Heat stress and the secreted proteome of Sorghum bicolor cell suspension cultures

Cell suspension cultures of the sorghum line ICSB338 were started from shoot-derived callus and grown in the dark at 27 °C. For the heat treatment, cultures were moved to 40 °C for 72 hours while controls stayed at 27 °C. Proteins released into the culture medium were recovered by acetone precipitation, which makes this an extracellular (secretome) sample rather than whole cells. Sorghum is adapted to hot climates, and these cultures survived the treatment, losing only some viability.

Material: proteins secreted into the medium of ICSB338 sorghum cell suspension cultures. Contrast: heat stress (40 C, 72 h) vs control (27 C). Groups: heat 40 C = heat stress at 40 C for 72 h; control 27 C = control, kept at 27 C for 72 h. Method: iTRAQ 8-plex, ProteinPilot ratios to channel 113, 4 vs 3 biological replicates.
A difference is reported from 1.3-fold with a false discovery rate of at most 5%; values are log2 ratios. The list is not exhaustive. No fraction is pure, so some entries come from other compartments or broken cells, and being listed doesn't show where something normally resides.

Of 87 proteins compared, 8 were higher and 7 lower in “heat 40 C” than in “control 27 C”.

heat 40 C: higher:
symbol	name	log2_fold_change	consistent_replicates
SORBI_3002G190500	Alpha-amylase	+1.3	4/4
SORBI_3002G050900	Cell wall hydroxyproline-rich glycoprotein	+1.0	4/4
SORBI_3003G244600	chitinase	+0.9	4/4
SORBI_3001G089100	Beta-glucosidase	+0.9	4/4
SORBI_3006G255600	Cell wall invertase	+0.8	4/4
SORBI_3002G315800	Peptidase C1A papain C-terminal domain-containing protein	+0.7	4/4
SORBI_3005G074400	Protein disulfide-isomerase	+0.6	4/4
SORBI_3009G130100	chitinase	+0.5	4/4

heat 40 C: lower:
symbol	protein_name	log2_fold_change	consistent_replicates
SORBI_3007G091100	Purple acid phosphatase	-1.8	4/4
SORBI_3006G133000	DUF642 domain-containing protein	-1.3	4/4
SORBI_3003G205900	GDSL esterase/lipase	-1.2	4/4
SORBI_3002G324100	Xyloglucan endotransglucosylase/hydrolase	-1.0	4/4
SORBI_3002G416600	Peroxidase	-0.9	4/4
SORBI_3003G085300	Bowman-Birk serine protease inhibitors family domain-containing protein	-0.8	4/4
Sb0246s002010	Peroxidase	-0.6	4/4

Several carbohydrate-active enzymes rise with heat, including alpha-amylase, beta-glucosidase, a cell wall invertase and two chitinases, alongside a hydroxyproline-rich cell wall glycoprotein. Falling proteins include a purple acid phosphatase, a GDSL lipase, a xyloglucan endotransglucosylase/hydrolase and two peroxidases. Protein disulfide-isomerase normally resides in the endoplasmic reticulum, and viability fell somewhat under heat, so part of the increase in the medium may come from leakage out of damaged cells rather than secretion.